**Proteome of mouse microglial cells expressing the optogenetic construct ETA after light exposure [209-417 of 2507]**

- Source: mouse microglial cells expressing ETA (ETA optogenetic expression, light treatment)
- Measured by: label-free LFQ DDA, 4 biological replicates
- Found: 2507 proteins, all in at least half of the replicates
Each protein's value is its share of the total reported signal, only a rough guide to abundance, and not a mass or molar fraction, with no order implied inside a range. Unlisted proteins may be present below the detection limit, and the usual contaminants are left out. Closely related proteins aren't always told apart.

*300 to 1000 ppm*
- Abce1 – ATP-binding cassette sub-family E member 1
- Abcf1 – ATP-binding cassette sub-family F member 1
- Aco2 – Aconitate hydratase, mitochondrial
- Acod1 – Cis-aconitate decarboxylase
- Acot7 – Cytosolic acyl coenzyme A thioester hydrolase
- Actn1 – Alpha-actinin-1
- Actr2 – Actin-related protein 2
- Actr3 – Actin-related protein 3
- Adh5 – Alcohol dehydrogenase class-3
- Adsl – Adenylosuccinate lyase
- Aifm1 – Apoptosis-inducing factor 1, mitochondrial
- Akr1b1 – Aldo-keto reductase family 1 member B1
- Aldh2 – Aldehyde dehydrogenase, mitochondrial
- Anp32b – Acidic leucine-rich nuclear phosphoprotein 32 family member B
- Anxa2 – Annexin A2
- Apex1 – DNA repair nuclease/redox regulator APEX1
- Arpc2 – Actin-related protein 2/3 complex subunit 2
- Arpc4 – Actin-related protein 2/3 complex subunit 4
- Asns – Asparagine synthetase [glutamine-hydrolyzing]
- Ate1 – Arginyl-tRNA--protein transferase 1
- Atic – Bifunctional purine biosynthesis protein ATIC
- Atp2a2 – Sarcoplasmic/endoplasmic reticulum calcium ATPase 2
- Atp5f1c – ATP synthase F(1) complex subunit gamma, mitochondrial
- Atp5mf – ATP synthase F(0) complex subunit f, mitochondrial
- Atp6v1b2 – V-type proton ATPase subunit B, brain isoform
- Atp6v1h – V-type proton ATPase subunit H
- Bcl2l1 – Bcl-2-like protein 1
- Blmh – Bleomycin hydrolase
- Blvra – Biliverdin reductase A
- Brix1 – Ribosome biogenesis protein BRX1 homolog
- Btf3 – Transcription factor BTF3
- Bzw1 – eIF5-mimic protein 2
- C1qbp – Complement component 1 Q subcomponent-binding protein, mitochondrial
- Capza2 – F-actin-capping protein subunit alpha-2
- Cbx5 – Chromobox protein homolog 5
- Cct4 – T-complex protein 1 subunit delta
- Cct7 – T-complex protein 1 subunit eta
- Cd44 – CD44 antigen
- Cd68 – Macrosialin
- Chd4 – Chromodomain-helicase-DNA-binding protein 4
- Cltc – Clathrin heavy chain 1
- Cndp2 – Cytosolic non-specific dipeptidase
- Coro1c – Coronin-1C
- Cotl1 – Coactosin-like protein
- Cox4i1 – Cytochrome c oxidase subunit 4 isoform 1, mitochondrial
- Cs – Citrate synthase, mitochondrial
- Cse1l – Exportin-2
- Cycs – Cytochrome c, somatic
- Dars1 – Aspartate--tRNA ligase, cytoplasmic
- Ddost – Dolichyl-diphosphooligosaccharide--protein glycosyltransferase 48 kDa subunit
- Ddx39b – Spliceosome RNA helicase Ddx39b
- Ddx3x/D1Pas1 – ATP-dependent RNA helicase DDX3X
- Ddx5 – Probable ATP-dependent RNA helicase DDX5
- Dek – Protein DEK
- Dhx15 – ATP-dependent RNA helicase DHX15
- Dhx9 – ATP-dependent RNA helicase A
- Dkc1 – H/ACA ribonucleoprotein complex subunit DKC1
- Dld – Dihydrolipoyl dehydrogenase, mitochondrial
- Dnah8 – Dynein axonemal heavy chain 8
- Dync1h1 – Cytoplasmic dynein 1 heavy chain 1
- Ebna1bp2 – Probable rRNA-processing protein EBP2
- Eef1b – Elongation factor 1-beta
- Eef1d – Elongation factor 1-delta
- Eif3a – Eukaryotic translation initiation factor 3 subunit A
- Eif3b – Eukaryotic translation initiation factor 3 subunit B
- Eif3e – Eukaryotic translation initiation factor 3 subunit E
- Eif3h – Eukaryotic translation initiation factor 3 subunit H
- Eif3i – Eukaryotic translation initiation factor 3 subunit I
- Eif3m – Eukaryotic translation initiation factor 3 subunit M
- Eif4a3 – Eukaryotic initiation factor 4A-III
- Eif4b – Eukaryotic translation initiation factor 4B
- Eif4g1 – Eukaryotic translation initiation factor 4 gamma 1
- Eif5a – Eukaryotic translation initiation factor 5A-1
- Eif5b – Eukaryotic translation initiation factor 5B
- Eif6 – Eukaryotic translation initiation factor 6
- Emb – Embigin
- Eprs1 – Bifunctional glutamate/proline--tRNA ligase
- Etf1 – Eukaryotic peptide chain release factor subunit 1
- Fbl – rRNA 2'-O-methyltransferase fibrillarin
- Fermt3 – Fermitin family homolog 3
- Fkbp1a – Peptidyl-prolyl cis-trans isomerase FKBP1A
- Fkbp4 – Peptidyl-prolyl cis-trans isomerase FKBP4
- G6pdx – Glucose-6-phosphate 1-dehydrogenase X
- Gart – Trifunctional purine biosynthetic protein adenosine-3
- Gdi2 – Rab GDP dissociation inhibitor beta
- Gnai2 – Guanine nucleotide-binding protein G(i) subunit alpha-2
- Got1 – Aspartate aminotransferase, cytoplasmic
- Gspt1 – Eukaryotic peptide chain release factor GTP-binding subunit ERF3A
- Hat1 – Histone acetyltransferase type B catalytic subunit
- Hectd1 – E3 ubiquitin-protein ligase HECTD1
- Hk2 – Hexokinase-2
- Hk3 – Hexokinase-3
- Hnrnpab – Heterogeneous nuclear ribonucleoprotein A/B
- Hnrnph1 – Heterogeneous nuclear ribonucleoprotein H
- Hnrnpk – Heterogeneous nuclear ribonucleoprotein K
- Hnrnpm – Heterogeneous nuclear ribonucleoprotein M
- Hprt1 – Hypoxanthine-guanine phosphoribosyltransferase
- Hsd17b12 – Very-long-chain 3-oxoacyl-CoA reductase
- Hspa4 – Heat shock 70 kDa protein 4
- Hspe1 – 10 kDa heat shock protein, mitochondrial
- Idh2 – Isocitrate dehydrogenase [NADP], mitochondrial
- Impdh2 – Inosine-5'-monophosphate dehydrogenase 2
- Ipo5 – Importin-5
- Iqgap1 – Ras GTPase-activating-like protein IQGAP1
- Lamp1 – Lysosome-associated membrane glycoprotein 1
- Lamp2 – Lysosome-associated membrane glycoprotein 2
- Lcp1 – Plastin-2
- Lgals3 – Galectin-3
- Macroh2a1 – Core histone macro-H2A.1
- Matr3 – Matrin-3
- Mcm3 – DNA replication licensing factor MCM3
- Mcm5 – DNA replication licensing factor MCM5
- Mdh1 – Malate dehydrogenase, cytoplasmic
- Mif – Macrophage migration inhibitory factor
- Mrto4 – mRNA turnover protein 4 homolog
- Mtap – S-methyl-5'-thioadenosine phosphorylase
- Mtch2 – Mitochondrial carrier homolog 2
- Mtdh – Protein LYRIC
- Myh9 – Myosin-9
- Nap1l1 – Nucleosome assembly protein 1-like 1
- Nifk – MKI67 FHA domain-interacting nucleolar phosphoprotein
- Nolc1 – Nucleolar and coiled-body phosphoprotein 1
- Nono – Non-POU domain-containing octamer-binding protein
- Nop2 – 28S rRNA (cytosine-C(5))-methyltransferase
- Nop56 – Nucleolar protein 56
- Nop58 – Nucleolar protein 58
- Npepps – Puromycin-sensitive aminopeptidase
- Oxct1 – Succinyl-CoA:3-ketoacid coenzyme A transferase 1, mitochondrial
- P4hb – Protein disulfide-isomerase
- Pabpc1 – Polyadenylate-binding protein 1
- Parp1 – Poly [ADP-ribose] polymerase 1
- Pcbp1 – Poly(rC)-binding protein 1
- Pcbp2 – Poly(rC)-binding protein 2
- Pfkp – ATP-dependent 6-phosphofructokinase, platelet type
- Phb2 – Prohibitin-2
- Por – NADPH--cytochrome P450 reductase
- Ppib – Peptidyl-prolyl cis-trans isomerase B
- Ppm1h – Protein phosphatase 1H
- Ppp2r1a – Serine/threonine-protein phosphatase 2A 65 kDa regulatory subunit A alpha isoform
- Ppp2r2a – Serine/threonine-protein phosphatase 2A 55 kDa regulatory subunit B alpha isoform
- Prdx2 – Peroxiredoxin-2
- Prpf19 – Pre-mRNA-processing factor 19
- Prps1 – Ribose-phosphate pyrophosphokinase 1
- Psip1 – PC4 and SFRS1-interacting protein
- Psma2 – Proteasome subunit alpha type-2
- Psma5 – Proteasome subunit alpha type-5
- Psma6 – Proteasome subunit alpha type-6
- Psma7 – Proteasome subunit alpha type-7
- Psmb1 – Proteasome subunit beta type-1
- Psmc1 – 26S proteasome regulatory subunit 4
- Psmd2 – 26S proteasome non-ATPase regulatory subunit 2
- Psmd3 – 26S proteasome non-ATPase regulatory subunit 3
- Ptges3 – Prostaglandin E synthase 3
- Rab10 – Ras-related protein Rab-10
- Rab14 – Ras-related protein Rab-14
- Rab7a – Ras-related protein Rab-7a
- Raly – RNA-binding protein Raly
- Rap1b – Ras-related protein Rap-1b
- Rars1 – Arginine--tRNA ligase, cytoplasmic
- Rbbp7 – Histone-binding protein RBBP7
- Rplp1 – Large ribosomal subunit protein P1
- Rplp2 – Large ribosomal subunit protein P2
- Rpn1 – Dolichyl-diphosphooligosaccharide--protein glycosyltransferase subunit 1
- Rpn2 – Dolichyl-diphosphooligosaccharide--protein glycosyltransferase subunit 2
- Rpp30 – Ribonuclease P protein subunit p30
- Rps10 – Small ribosomal subunit protein eS10
- Rps12 – Small ribosomal subunit protein eS12
- Rps13 – Small ribosomal subunit protein uS15
- Rps2 – Small ribosomal subunit protein uS5
- Rps20 – Small ribosomal subunit protein uS10
- Rtn3 – Reticulon-3
- Scamp1 – Secretory carrier-associated membrane protein 1
- Sdad1 – Protein SDA1 homolog
- Sdha – Succinate dehydrogenase [ubiquinone] flavoprotein subunit, mitochondrial
- Shmt2 – Serine hydroxymethyltransferase, mitochondrial
- Snrnp70 – U1 small nuclear ribonucleoprotein 70 kDa
- Snrpd1 – Small nuclear ribonucleoprotein Sm D1
- Snrpd3 – Small nuclear ribonucleoprotein Sm D3
- Snrpe – Small nuclear ribonucleoprotein E
- Soat1 – Sterol O-acyltransferase 1
- Sord – Sorbitol dehydrogenase
- Srbd1 – S1 RNA-binding domain-containing protein 1
- Srm – Spermidine synthase
- Ssr4 – Translocon-associated protein subunit delta
- St13 – Hsc70-interacting protein
- Strap – Serine-threonine kinase receptor-associated protein
- Taldo1 – Transaldolase
- Tardbp – TAR DNA-binding protein 43
- Tars1 – Threonine--tRNA ligase 1, cytoplasmic
- Thrap3 – Thyroid hormone receptor-associated protein 3
- Tmed2 – Transmembrane emp24 domain-containing protein 2
- Tpt1 – Translationally-controlled tumor protein
- Tra2b – Transformer-2 protein homolog beta
- Tuba1c – Tubulin alpha-1C chain
- Tubb6 – Tubulin beta-6 chain
- Txn – Thioredoxin
- Txnrd1 – Thioredoxin reductase 1, cytoplasmic
- U2af1/U2af1l4 – Splicing factor U2AF 35 kDa subunit
- U2af2 – Splicing factor U2AF 65 kDa subunit
- Uba1 – Ubiquitin-like modifier-activating enzyme 1
- Ube2l3 – Ubiquitin-conjugating enzyme E2 L3
- Uqcr10 – Cytochrome b-c1 complex subunit 9
- Uqcrc2 – Cytochrome b-c1 complex subunit 2, mitochondrial
- Vars1 – Valine--tRNA ligase
- Vat1 – Synaptic vesicle membrane protein VAT-1 homolog
- Vdac3 – Non-selective voltage-gated ion channel VDAC3
- Wdr1 – WD repeat-containing protein 1
- Wdr12 – Ribosome biogenesis protein WDR12
- Ywhag – 14-3-3 protein gamma